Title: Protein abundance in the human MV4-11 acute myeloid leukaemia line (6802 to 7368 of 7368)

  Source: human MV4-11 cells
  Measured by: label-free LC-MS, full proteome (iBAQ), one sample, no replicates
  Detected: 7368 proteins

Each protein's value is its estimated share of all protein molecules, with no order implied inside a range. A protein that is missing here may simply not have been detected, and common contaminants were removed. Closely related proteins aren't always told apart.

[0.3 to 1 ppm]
Gene name	Protein name
A6NNC1	Putative POM121-like protein 1-like
ABAT	4-aminobutyrate aminotransferase, mitochondrial
ABCA2	ATP-binding cassette sub-family A member 2
ABTB3	Ankyrin repeat- and BTB/POZ domain-containing protein 3
AFAP1L2	Actin filament-associated protein 1-like 2
AGO3	Protein argonaute-3
AGPAT1	1-acyl-sn-glycerol-3-phosphate acyltransferase alpha
AHDC1	Transcription factor Gibbin
AMACR	Alpha-methylacyl-CoA racemase
AMBRA1	Activating molecule in BECN1-regulated autophagy protein 1
ANKRD12	Ankyrin repeat domain-containing protein 12
ANKRD35	Ankyrin repeat domain-containing protein 35
AP3B2	AP-3 complex subunit beta-2
APBA1	Amyloid-beta A4 precursor protein-binding family A member 1
APBB2	Amyloid beta precursor protein binding family B member 2
ARHGAP11A	Rho GTPase-activating protein 11A
ASPHD2	Aspartate beta-hydroxylase domain-containing protein 2
ASPM	Abnormal spindle-like microcephaly-associated protein
ATG4A	Cysteine protease ATG4A
ATXN1L	Ataxin-1-like
AXIN1	Axin-1
AZI2	5-azacytidine-induced protein 2
B3GNT2	N-acetyllactosaminide beta-1,3-N-acetylglucosaminyltransferase 2
BACH1	Transcription regulator protein BACH1
BBS2	BBSome complex member BBS2
BCAR1	Breast cancer anti-estrogen resistance protein 1
BCL9L	B-cell CLL/lymphoma 9-like protein
BHLHE40/BHLHE41	Class E basic helix-loop-helix protein 40
C11orf68	UPF0696 protein C11orf68
CA8	Carbonic anhydrase-related protein
CADM2	Cell adhesion molecule 2
CCDC88C	Protein Daple
CCHCR1	Coiled-coil alpha-helical rod protein 1
CD101	Immunoglobulin superfamily member 2
CD2	T-cell surface antigen CD2
CDCA2	Cell division cycle-associated protein 2
CDCA5	Sororin
CDCA7L	Cell division cycle-associated 7-like protein
CELSR1	Cadherin EGF LAG seven-pass G-type receptor 1
CENPH	Centromere protein H
CEP135	Centrosomal protein of 135 kDa
CEP152	Centrosomal protein of 152 kDa
CEP162	Centrosomal protein of 162 kDa
CEP295	Centrosomal protein of 295 kDa
CHPT1	Cholinephosphotransferase 1
CLSTN1	Calsyntenin-1
CNTRL	Centriolin
COL6A1	Collagen alpha-1(VI) chain
COL6A6	Collagen alpha-6(VI) chain
CPAP	Centrosomal P4.1-associated protein
CR2	Complement receptor type 2
CRAMP1	Protein cramped-like
CRTC3	CREB-regulated transcription coactivator 3
CTDSPL	CTD small phosphatase-like protein
CTNNAL1	Alpha-catulin
CUL9	Cullin-9
DAPK1	Death-associated protein kinase 1
DAPP1	Dual adapter for phosphotyrosine and 3-phosphotyrosine and 3-phosphoinositide
DCAF6	DDB1- and CUL4-associated factor 6
DCHS1	Protocadherin-16
DDX60L	Probable ATP-dependent RNA helicase DDX60-like
DENND2D	DENN domain-containing protein 2D
DENND5A	DENN domain-containing protein 5A
DGKH	Diacylglycerol kinase eta
DMXL1	DmX-like protein 1
DNA2	DNA replication ATP-dependent helicase/nuclease DNA2
DOCK4	Dedicator of cytokinesis protein 4
DOCK9	Dedicator of cytokinesis protein 9
DPH5	Diphthine methyl ester synthase
DPP8	Dipeptidyl peptidase 8
DSG3	Desmoglein-3
DST	Dystonin
DYNC2LI1	Cytoplasmic dynein 2 light intermediate chain 1
EEF1A2	Elongation factor 1-alpha 2
EFR3A	Protein EFR3 homolog A
ENOX1	Ecto-NOX disulfide-thiol exchanger 1
EPB41L4B	Band 4.1-like protein 4B
EPS8L1	Epidermal growth factor receptor kinase substrate 8-like protein 1
ERCC8	DNA excision repair protein ERCC-8
FAM204A	Protein FAM204A
FAM234A	Protein FAM234A
FAM89A	Protein FAM89A
FANCA	Fanconi anemia group A protein
FANCB	Fanconi anemia group B protein
FANCF	Fanconi anemia group F protein
FAR2	Fatty acyl-CoA reductase 2
FBLN1	Fibulin-1
FBXL17	F-box/LRR-repeat protein 17
FBXW4	F-box/WD repeat-containing protein 4
FBXW8	F-box/WD repeat-containing protein 8
FCSK	L-fucose kinase
FGD2	FYVE, RhoGEF and PH domain-containing protein 2
FHIP1B	FHF complex subunit HOOK-interacting protein 1B
FIGNL1	Fidgetin-like protein 1
FOXP4	Forkhead box protein P4
FRA10AC1	Protein FRA10AC1
FREM2	FRAS1-related extracellular matrix protein 2
GALNT3	Polypeptide N-acetylgalactosaminyltransferase 3
GEN1	Flap endonuclease GEN homolog 1
GNG4	Guanine nucleotide-binding protein G(I)/G(S)/G(O) subunit gamma-4
GON4L	GON-4-like protein
GPATCH2	G patch domain-containing protein 2
GRAMD2B	GRAM domain-containing protein 2B
GSDMA	Gasdermin-A
GTF2IRD1	General transcription factor II-I repeat domain-containing protein 1
HECW2	E3 ubiquitin-protein ligase HECW2
HMGXB3	HMG domain-containing protein 3
HOOK2	Protein Hook homolog 2
HUS1	Checkpoint protein HUS1
IFIH1	Interferon-induced helicase C domain-containing protein 1
IFT56	Intraflagellar transport protein 56
IFT57	Intraflagellar transport protein 57 homolog
IFT70A	Intraflagellar transport protein 70A
IFT88	Intraflagellar transport protein 88 homolog
IRS2	Insulin receptor substrate 2
IRX3	Iroquois-class homeodomain protein IRX-3
IRX5	Iroquois-class homeodomain protein IRX-5
ITM2A	Integral membrane protein 2A
JADE2	E3 ubiquitin-protein ligase Jade-2
JAK3	Tyrosine-protein kinase JAK3
JPH1	Junctophilin-1
KBTBD6	Kelch repeat and BTB domain-containing protein 6
KCNMA1	Calcium-activated potassium channel subunit alpha-1
KDM5B	Lysine-specific demethylase 5B
KIAA1671	Uncharacterized protein KIAA1671
KIF14	Kinesin-like protein KIF14
KIF16B	Kinesin-like protein KIF16B
KIF18B	Kinesin-like protein KIF18B
KIF1B	Kinesin-like protein KIF1B
KIRREL1	Kin of IRRE-like protein 1
KLHL20	Kelch-like protein 20
KLHL36	Kelch-like protein 36
KLHL42	Kelch-like protein 42
KMT2C	Histone-lysine N-methyltransferase 2C
LAMA5	Laminin subunit alpha-5
LAMB2	Laminin subunit beta-2
LIMCH1	LIM and calponin homology domains-containing protein 1
LNX2	Ligand of Numb protein X 2
LRP8	Low-density lipoprotein receptor-related protein 8
LRRC1	Leucine-rich repeat-containing protein 1
LRRC8B	Volume-regulated anion channel subunit LRRC8B
LRRTM1	Leucine-rich repeat transmembrane neuronal protein 1
MAP1A	Microtubule-associated protein 1A
MAP4K3	Mitogen-activated protein kinase kinase kinase kinase 3
MAPK8IP3	C-Jun-amino-terminal kinase-interacting protein 3
MAST1	Microtubule-associated serine/threonine-protein kinase 1
MAT1A	S-adenosylmethionine synthase isoform type-1
MBD1	Methyl-CpG-binding domain protein 1
MCM10	Protein MCM10 homolog
MED13	Mediator of RNA polymerase II transcription subunit 13
MFGE8	Lactadherin
MICAL2	[F-actin]-monooxygenase MICAL2
MLLT10	Protein AF-10
MSL3	MSL complex subunit 3
MTCL3	Microtubule cross-linking factor 3
MTMR8	Phosphatidylinositol-3,5-bisphosphate 3-phosphatase MTMR8
MTSS1	Protein MTSS 1
MYO5C	Unconventional myosin-Vc
MYO7B	Unconventional myosin-VIIb
MYO9A	Unconventional myosin-IXa
NAALADL2	Inactive N-acetylated-alpha-linked acidic dipeptidase-like protein 2
NAB1	NGFI-A-binding protein 1
NAIP	Baculoviral IAP repeat-containing protein 1
NAPB	Beta-soluble NSF attachment protein
NCAM2	Neural cell adhesion molecule 2
NDRG2	Protein NDRG2
NDST1	Bifunctional heparan sulfate N-deacetylase/N-sulfotransferase 1
NEDD9	Enhancer of filamentation 1
NEO1	Neogenin
NET1	Neuroepithelial cell-transforming gene 1 protein
NOA1	Nitric oxide-associated protein 1
NRP1	Neuropilin-1
NSD1	Histone-lysine N-methyltransferase, H3 lysine-36 specific
NUDT1	Oxidized purine nucleoside triphosphate hydrolase
OBSCN	Obscurin
OGDHL	2-oxoglutarate dehydrogenase-like, mitochondrial
OSBPL3	Oxysterol-binding protein-related protein 3
OSGEPL1	tRNA N6-adenosine threonylcarbamoyltransferase, mitochondrial
P4HTM	Transmembrane prolyl 4-hydroxylase
PAK6	Serine/threonine-protein kinase PAK 6
PARD3	Partitioning defective 3 homolog
PCDH17	Protocadherin-17
PCLO	Protein piccolo
PDSS1	All trans-polyprenyl-diphosphate synthase PDSS1
PEAK1	Inactive tyrosine-protein kinase PEAK1
PEG10	Retrotransposon-derived protein PEG10
PELI2	E3 ubiquitin-protein ligase pellino homolog 2
PER2	Period circadian protein homolog 2
PHF20	PHD finger protein 20
PHKA1	Phosphorylase b kinase regulatory subunit alpha, skeletal muscle isoform
PIK3C2B	Phosphatidylinositol 4-phosphate 3-kinase C2 domain-containing subunit beta
PKP2	Plakophilin-2
PLCD1	1-phosphatidylinositol 4,5-bisphosphate phosphodiesterase delta-1
PLEKHM2	Pleckstrin homology domain-containing family M member 2
PLOD2	Procollagen-lysine,2-oxoglutarate 5-dioxygenase 2
POLH	DNA polymerase eta
POLI	DNA polymerase iota
POMGNT2	Protein O-linked-mannose beta-1,4-N-acetylglucosaminyltransferase 2
PPFIBP1	Liprin-beta-1
PPM1H	Protein phosphatase 1H
PPP1R15B	Protein phosphatase 1 regulatory subunit 15B
PPP2R3A	Serine/threonine-protein phosphatase 2A regulatory subunit B'' subunit alpha
PPP2R3B	Serine/threonine-protein phosphatase 2A regulatory subunit B'' subunit beta
PRDM2	PR domain zinc finger protein 2
R3HDM2	R3H domain-containing protein 2
RBAK	RB-associated KRAB zinc finger protein
RC3H2	Roquin-2
RELT	Tumor necrosis factor receptor superfamily member 19L
RENBP	N-acylglucosamine 2-epimerase
RESF1	Retroelement silencing factor 1
RET	Proto-oncogene tyrosine-protein kinase receptor Ret
RFX2	DNA-binding protein RFX2
RFX7	DNA-binding protein RFX7
RIGI	Antiviral innate immune response receptor RIG-I
RP9	Retinitis pigmentosa 9 protein
SAMSN1	SAM domain-containing protein SAMSN-1
SASS6	Spindle assembly abnormal protein 6 homolog
SCAPER	S phase cyclin A-associated protein in the endoplasmic reticulum
SCYL3	Protein-associating with the carboxyl-terminal domain of ezrin
SENP8	Sentrin-specific protease 8
SERPINA12	Serpin A12
SH3BP4	SH3 domain-binding protein 4
SIMC1	SUMO-interacting motif-containing protein 1
SKI	Ski oncogene
SLC32A1	Vesicular inhibitory amino acid transporter
SLC6A15	Sodium-dependent neutral amino acid transporter B(0)AT2
SMAD9	Mothers against decapentaplegic homolog 9
SMURF2	E3 ubiquitin-protein ligase SMURF2
SNX13	Sorting nexin-13
SOAT1	Sterol O-acyltransferase 1
SPATA33	Spermatogenesis-associated protein 33
SPEF2	Sperm flagellar protein 2
SPIN4	Spindlin-4
SPTBN2	Spectrin beta chain, non-erythrocytic 2
SSH2	Protein phosphatase Slingshot homolog 2
ST3GAL4	CMP-N-acetylneuraminate-beta-galactosamide-alpha-2,3-sialyltransferase 4
STARD13	StAR-related lipid transfer protein 13
STARD4	StAR-related lipid transfer protein 4
STK17B	Serine/threonine-protein kinase 17B
STON1	Stonin-1
SZT2	KICSTOR complex protein SZT2
TAF1B	TATA box-binding protein-associated factor RNA polymerase I subunit B
TAF9B	Transcription initiation factor TFIID subunit 9B
TANC2	Protein TANC2
TBC1D4	TBC1 domain family member 4
TBC1D9	TBC1 domain family member 9
TBKBP1	TANK-binding kinase 1-binding protein 1
TBX3	T-box transcription factor TBX3
TCEAL3/TCEAL5/TCEAL6	Transcription elongation factor A protein-like 3
TCF4	Transcription factor 4
TECPR2	Tectonin beta-propeller repeat-containing protein 2
TES	Testin
TET2	Methylcytosine dioxygenase TET2
TFE3	Transcription factor E3
TFEB	Transcription factor EB
THBS1	Thrombospondin-1
TJP3	Tight junction protein ZO-3
TLE4	Transducin-like enhancer protein 4
TMCC1	Transmembrane and coiled-coil domains protein 1
TMEM237	Transmembrane protein 237
TMEM63B	Mechanosensitive cation channel TMEM63B
TMEM94	Transmembrane protein 94
TMOD2	Tropomodulin-2
TOPORS	E3 ubiquitin-protein ligase Topors
TOX2	TOX high mobility group box family member 2
TRIM32	E3 ubiquitin-protein ligase TRIM32
TRIM41	E3 ubiquitin-protein ligase TRIM41
TRIM67	Tripartite motif-containing protein 67
TTC14	Tetratricopeptide repeat protein 14
TWSG1	Twisted gastrulation protein homolog 1
TXNDC11	Thioredoxin domain-containing protein 11
TXNRD3	Thioredoxin reductase 3
UBE2Q2	Ubiquitin-conjugating enzyme E2 Q2
USP30	Ubiquitin carboxyl-terminal hydrolase 30
USP35	Ubiquitin carboxyl-terminal hydrolase 35
USP40	Ubiquitin carboxyl-terminal hydrolase 40
VANGL1	Vang-like protein 1
VPS13D	Intermembrane lipid transfer protein VPS13D
WDR19	WD repeat-containing protein 19
WWC2	Protein WWC2
ZFX/ZFY	Zinc finger X-chromosomal protein
ZNF101	Zinc finger protein 101
ZNF264	Zinc finger protein 264
ZNF3	Zinc finger protein 3
ZNF407	Zinc finger protein 407
ZNF512	Zinc finger protein 512
ZNF525	Zinc finger protein 525
ZNF611	Zinc finger protein 611
ZNF639	Zinc finger protein 639
ZNF655	Zinc finger protein 655
ZNF746	Zinc finger protein 746
ZNF770	Zinc finger protein 770
ZNF771	Zinc finger protein 771
ZSCAN29	Zinc finger and SCAN domain-containing protein 29

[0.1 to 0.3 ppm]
Gene	Name
ABLIM1	Actin-binding LIM protein 1
ACAD11	Acyl-CoA dehydrogenase family member 11
ACSS3	Acyl-CoA synthetase short-chain family member 3, mitochondrial
ADCK2	Uncharacterized aarF domain-containing protein kinase 2
ADGRG6	Adhesion G-protein coupled receptor G6
AGPAT4	1-acyl-sn-glycerol-3-phosphate acyltransferase delta
AGR2	Anterior gradient protein 2 homolog
ALMS1	Centrosome-associated protein ALMS1
ANK2	Ankyrin-2
ANO10	Anoctamin-10
APBA2	Amyloid-beta A4 precursor protein-binding family A member 2
APOL2	Apolipoprotein L2
ARHGAP21	Rho GTPase-activating protein 21
ARHGAP31	Rho GTPase-activating protein 31
ARHGAP39	Rho GTPase-activating protein 39
ARHGEF17	Rho guanine nucleotide exchange factor 17
ARSD	Arylsulfatase D
ASB8	Ankyrin repeat and SOCS box protein 8
ASXL1	Polycomb group protein ASXL1
ATP2B2	Plasma membrane calcium-transporting ATPase 2
ATP7A	Copper-transporting ATPase 1
BBS7	BBSome complex member BBS7
BCL9	B-cell CLL/lymphoma 9 protein
BICD1	Protein bicaudal D homolog 1
BRPF1	Peregrin
BSN	Protein bassoon
BTN3A3	Butyrophilin subfamily 3 member A3
C2CD2	C2 domain-containing protein 2
C7orf25	UPF0415 protein C7orf25
CAND2	Cullin-associated NEDD8-dissociated protein 2
CARMIL2	Capping protein, Arp2/3 and myosin-I linker protein 2
CASZ1	Zinc finger protein castor homolog 1
CCDC102A	Coiled-coil domain-containing protein 102A
CCDC14	Coiled-coil domain-containing protein 14
CCDC186	Coiled-coil domain-containing protein 186
CD1B	T-cell surface glycoprotein CD1b
CDC42BPA	Serine/threonine-protein kinase MRCK alpha
CDC42EP4	Cdc42 effector protein 4
CDK18	Cyclin-dependent kinase 18
CENPE	Centromere-associated protein E
CENPO	Centromere protein O
CEP170B	Centrosomal protein of 170 kDa protein B
CEP290	Centrosomal protein of 290 kDa
CLTCL1	Clathrin heavy chain 2
CNTNAP1	Contactin-associated protein 1
CNTNAP5	Contactin-associated protein-like 5
COBLL1	Cordon-bleu protein-like 1
COL1A2	Collagen alpha-2(I) chain
COL21A1	Collagen alpha-1(XXI) chain
CROT	Peroxisomal carnitine O-octanoyltransferase
CRYBG3	Very large A-kinase anchor protein
CYB5R2	NADH-cytochrome b5 reductase 2
DCLK2	Serine/threonine-protein kinase DCLK2
DDX60	Probable ATP-dependent RNA helicase DDX60
DIP2C	Disco-interacting protein 2 homolog C
DIXDC1	Dixin
DNAAF2	Protein kintoun
DOCK1	Dedicator of cytokinesis protein 1
DYNC2I2	Cytoplasmic dynein 2 intermediate chain 2
EFCAB5	EF-hand calcium-binding domain-containing protein 5
EFCAB7	EF-hand calcium-binding domain-containing protein 7
ELAPOR2	Endosome-lysosome associated apoptosis and autophagy regulator family member 2
EPPK1	Epiplakin
EPS8L2	Epidermal growth factor receptor kinase substrate 8-like protein 2
ETAA1	Ewing's tumor-associated antigen 1
EURL	Protein EURL homolog
EXO1	Exonuclease 1
FAM83G	Protein FAM83G
FASTK	Fas-activated serine/threonine kinase
FBXO5	F-box only protein 5
FBXW11	F-box/WD repeat-containing protein 11
FGD6	FYVE, RhoGEF and PH domain-containing protein 6
FUT11	GDP-fucose protein O-fucosyltransferase 4
GALNT11	Polypeptide N-acetylgalactosaminyltransferase 11
GALNT12	Polypeptide N-acetylgalactosaminyltransferase 12
GIMAP6	GTPase IMAP family member 6
GMCL1	Germ cell-less protein-like 1
GPAM	Glycerol-3-phosphate acyltransferase 1, mitochondrial
GPATCH2L	G patch domain-containing protein 2-like
GPC1	Glypican-1
GREB1	Protein GREB1
HBP1	HMG box-containing protein 1
HSPG2	Basement membrane-specific heparan sulfate proteoglycan core protein
INO80D	INO80 complex subunit D
INSM1	Insulinoma-associated protein 1
ITGA3	Integrin alpha-3
JADE3	Protein Jade-3
KALRN	Kalirin
KATNAL1	Katanin p60 ATPase-containing subunit A-like 1
KDM4C	Lysine-specific demethylase 4C
KIF13A	Kinesin-like protein KIF13A
KIF18A	Kinesin-like protein KIF18A
KIF26B	Kinesin-like protein KIF26B
KLF10	Krueppel-like factor 10
KLHL18	Kelch-like protein 18
KLHL9	Kelch-like protein 9
LCOR	Ligand-dependent corepressor
LCORL	Ligand-dependent nuclear receptor corepressor-like protein
LMTK2	Serine/threonine-protein kinase LMTK2
LMX1B	LIM homeobox transcription factor 1-beta
LPIN1	Phosphatidate phosphatase LPIN1
LRATD2	Protein LRATD2
LRCH2	Leucine-rich repeat and calponin homology domain-containing protein 2
LRP1	Prolow-density lipoprotein receptor-related protein 1
LRRK1	Leucine-rich repeat serine/threonine-protein kinase 1
MAGI3	Membrane-associated guanylate kinase, WW and PDZ domain-containing protein 3
MAML2	Mastermind-like protein 2
MAP3K5	Mitogen-activated protein kinase kinase kinase 5
MAP7	Ensconsin
MAPK6	Mitogen-activated protein kinase 6
MB21D2	Nucleotidyltransferase MB21D2
MCM8	DNA helicase MCM8
MEGF8	Multiple epidermal growth factor-like domains protein 8
MLPH	Melanophilin
MMP15	Matrix metalloproteinase-15
MOXD1	DBH-like monooxygenase protein 1
MSANTD2	Myb/SANT-like DNA-binding domain-containing protein 2
MSI1	RNA-binding protein Musashi homolog 1
MTBP	Mdm2-binding protein
MYBL2	Myb-related protein B
MYH6	Myosin-6
MYO19	Unconventional myosin-XIX
MYRIP	Rab effector MyRIP
NBEA	Neurobeachin
NBEAL1	Neurobeachin-like protein 1
NCKAP5L	Nck-associated protein 5-like
NCOA1	Nuclear receptor coactivator 1
NEDD4L	E3 ubiquitin-protein ligase NEDD4-like
NFIA	Nuclear factor 1 A-type
NFIC	Nuclear factor 1 C-type
NIPAL3	NIPA-like protein 3
NPDC1	Neural proliferation differentiation and control protein 1
OAS2	2'-5'-oligoadenylate synthase 2
PCDH7	Protocadherin-7
PCDHGC3	Protocadherin gamma-C3
PDE2A	cGMP-dependent 3',5'-cyclic phosphodiesterase
PDE4A	3',5'-cyclic-AMP phosphodiesterase 4A
PICK1	PRKCA-binding protein
PKP4	Plakophilin-4
PLCB4	1-phosphatidylinositol 4,5-bisphosphate phosphodiesterase beta-4
PLPP7	Inactive phospholipid phosphatase 7
PNMA1	Paraneoplastic antigen Ma1
POLL	DNA polymerase lambda
PPP1R13B	Apoptosis-stimulating of p53 protein 1
PRKD1	Serine/threonine-protein kinase D1
PRPF40B	Pre-mRNA-processing factor 40 homolog B
PTPN13	Tyrosine-protein phosphatase non-receptor type 13
PYROXD2	Pyridine nucleotide-disulfide oxidoreductase domain-containing protein 2
RBM41	RNA-binding protein 41
RGS3	Regulator of G-protein signaling 3
RIMBP2	RIMS-binding protein 2
RLF	Zinc finger protein Rlf
RLIG1	RNA ligase 1
RTKN	Rhotekin
SCAI	Protein SCAI
SENP7	Sentrin-specific protease 7
SESN1	Sestrin-1
SESN3	Sestrin-3
SH2B1	SH2B adapter protein 1
SH2B2	SH2B adapter protein 2
SH3RF1	E3 ubiquitin-protein ligase SH3RF1
SHANK2	SH3 and multiple ankyrin repeat domains protein 2
SHB	SH2 domain-containing adapter protein B
SHQ1	Protein SHQ1 homolog
SHROOM3	Protein Shroom3
SIPA1L2	Signal-induced proliferation-associated 1-like protein 2
SIX6/SIX3	Homeobox protein SIX6
SLIT1	Slit homolog 1 protein
SORT1	Sortilin
SPATA13	Spermatogenesis-associated protein 13
SPECC1L	Cytospin-A
SPRTN	DNA-dependent metalloprotease SPRTN
SRGAP1	SLIT-ROBO Rho GTPase-activating protein 1
STAP2	Signal-transducing adaptor protein 2
SUCO	SUN domain-containing ossification factor
SVIL	Supervillin
SYTL2	
TAB3	TGF-beta-activated kinase 1 and MAP3K7-binding protein 3
TBC1D2	TBC1 domain family member 2A
TCHP	Trichoplein keratin filament-binding protein
TH	Tyrosine 3-monooxygenase
TJP2	Tight junction protein 2
TMC4	Voltage-gated chloride channel TMC4
TRAF4	TNF receptor-associated factor 4
TRAF5	TNF receptor-associated factor 5
TRIM36	E3 ubiquitin-protein ligase TRIM36
TRMT44	Probable tRNA (uracil-O(2)-)-methyltransferase
TTC8	Tetratricopeptide repeat protein 8
TULP4	Tubby-related protein 4
TXNDC16	Thioredoxin domain-containing protein 16
UNKL	Putative E3 ubiquitin-protein ligase UNKL
USP42	Ubiquitin carboxyl-terminal hydrolase 42
UTY	Histone demethylase UTY
VGLL4	Transcription cofactor vestigial-like protein 4
WDFY3	WD repeat and FYVE domain-containing protein 3
WDR35	WD repeat-containing protein 35
WWC3	Protein WWC3
WWP1	NEDD4-like E3 ubiquitin-protein ligase WWP1
ZBTB1	Zinc finger and BTB domain-containing protein 1
ZBTB39	Zinc finger and BTB domain-containing protein 39
ZEB1	Zinc finger E-box-binding homeobox 1
ZFHX4	Zinc finger homeobox protein 4
ZFP3	Zinc finger protein 3 homolog
ZNF219	Zinc finger protein 219
ZNF286B	Putative zinc finger protein 286B
ZNF507	Zinc finger protein 507
ZNF518A	Zinc finger protein 518A
ZNF532	Zinc finger protein 532
ZNF614	Zinc finger protein 614

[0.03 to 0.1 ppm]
Gene	Protein
AHNAK2	Protein AHNAK2
ARHGAP32	Rho GTPase-activating protein 32
ARHGEF5	Rho guanine nucleotide exchange factor 5
ASH1L	Histone-lysine N-methyltransferase ASH1L
ATP9A	Probable phospholipid-transporting ATPase IIA
BRCA2	Breast cancer type 2 susceptibility protein
C2CD3	C2 domain-containing protein 3
CAMKV	CaM kinase-like vesicle-associated protein
CBFA2T2	Protein CBFA2T2
CBLB	E3 ubiquitin-protein ligase CBL-B
CHGB	Secretogranin-1
CNST	Consortin
CNTLN	Centlein
COL1A1	Collagen alpha-1(I) chain
DAB2IP	Disabled homolog 2-interacting protein
DEPDC1B	DEP domain-containing protein 1B
DSTYK	Dual serine/threonine and tyrosine protein kinase
DYNC2I1	Cytoplasmic dynein 2 intermediate chain 1
E9PPU0	
EML6	Echinoderm microtubule-associated protein-like 6
FAM83B	Protein FAM83B
FBH1	F-box DNA helicase 1
FLRT3	Leucine-rich repeat transmembrane protein FLRT3
FMNL3	Formin-like protein 3
FRAS1	Extracellular matrix organizing protein FRAS1
GPSM2	G-protein-signaling modulator 2
GUCY1B1	Guanylate cyclase soluble subunit beta-1
HIVEP1	Zinc finger protein 40
HIVEP2	Transcription factor HIVEP2
HROB	Homologous recombination OB-fold protein
HSH2D	Hematopoietic SH2 domain-containing protein
IFT81	Intraflagellar transport protein 81 homolog
ITGB4	Integrin beta-4
JADE1	Protein Jade-1
KDM5D	Lysine-specific demethylase 5D
KIAA1217	Sickle tail protein homolog
LRIG2	Leucine-rich repeats and immunoglobulin-like domains protein 2
MAPKBP1	Mitogen-activated protein kinase-binding protein 1
MCC	Colorectal mutant cancer protein
MDM1	Nuclear protein MDM1
MTMR11	Myotubularin-related protein 11
OPHN1	Oligophrenin-1
OSBPL10	Oxysterol-binding protein-related protein 10
PATJ	InaD-like protein
PCNX3	Pecanex-like protein 3
PLEKHG2	Pleckstrin homology domain-containing family G member 2
PLXND1	Plexin-D1
RERE	Arginine-glutamic acid dipeptide repeats protein
RHOBTB3	Rho-related BTB domain-containing protein 3
RNF34	E3 ubiquitin-protein ligase RNF34
SAMD9L	Sterile alpha motif domain-containing protein 9-like
SGSM3	Small G protein signaling modulator 3
TIAM1	Rho guanine nucleotide exchange factor TIAM1
TNKS2	Poly [ADP-ribose] polymerase tankyrase-2
TNS1	Tensin-1
TRIM2	Tripartite motif-containing protein 2
TRIM37	E3 ubiquitin-protein ligase TRIM37
TSHZ3	Teashirt homolog 3
ZFHX3	Zinc finger homeobox protein 3
ZMYM1	Zinc finger MYM-type protein 1
ZMYM6	Zinc finger MYM-type protein 6
ZNF462	Zinc finger protein 462

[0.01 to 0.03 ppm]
Symbol	Name
DCLRE1A	DNA cross-link repair 1A protein
NPR2	Atrial natriuretic peptide receptor 2